**SACM1L, Phosphatidylinositide phosphatase SAC1 isoform 1, Sus scrofa [I3LJB6]**

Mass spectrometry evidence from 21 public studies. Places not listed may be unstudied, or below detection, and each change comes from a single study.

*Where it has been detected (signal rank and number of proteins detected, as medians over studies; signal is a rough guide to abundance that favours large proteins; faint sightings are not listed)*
- pituitary gland	rank 690 of 6400 (1 study)
- granulosa cells	rank 650 of 3700 (2 studies, 510 to 790)
- lung	rank 960 of 6100 (1 study)
- pancreas	rank 1100 of 6500 (2 studies, 290 to 2000)
- cecum	rank 850 of 3500 (1 study)
- liver	rank 900 of 3700 (2 studies, 890 to 910)
- endometrium	rank 1100 of 5100 (1 study)
- distal colon	rank 900 of 3200 (1 study)
- jejunum	rank 970 of 3500 (1 study)
- proximal colon	rank 1000 of 3500 (1 study)
- lung	rank 1200 of 4600 (1 study)
- stomach pylorus	rank 1000 of 3000 (1 study)
- anterior pituitary cells	rank 1500 of 6400 (1 study)
- stomach fundus	rank 990 of 2400 (1 study)
- duodenum	rank 1200 of 3500 (1 study)
- caudate nucleus	rank 1500 of 5100 (1 study)
- kidney	rank 1300 of 3300 (1 study)
- pancreatic ductal organoids	rank 2000 of 8300 (1 study)
- peripheral blood mononuclear cells	rank 1300 of 2800 (1 study)
- ileum	rank 1400 of 3300 (1 study)
- artery	rank 1300 of 2100 (1 study)
- lung lower lobe	rank 1700 of 3200 (1 study)
- IPEC-J2 cells	rank 1400 of 2000 (1 study)
- lung upper lobe	rank 1700 of 2900 (1 study)
- right atrium	rank 2500 of 5200 (1 study)
- left atrium	rank 2700 of 5200 (1 study)
- right ventricle	rank 2700 of 5000 (1 study)
- cerebral cortex	rank 2600 of 4600 (1 study)
- left ventricle	rank 2800 of 5000 (1 study)

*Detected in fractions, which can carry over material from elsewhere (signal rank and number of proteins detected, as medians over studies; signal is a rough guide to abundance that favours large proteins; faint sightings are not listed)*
- gastric parietal cells, stimulation-associated vesicles	rank 440 of 2400 (1 study)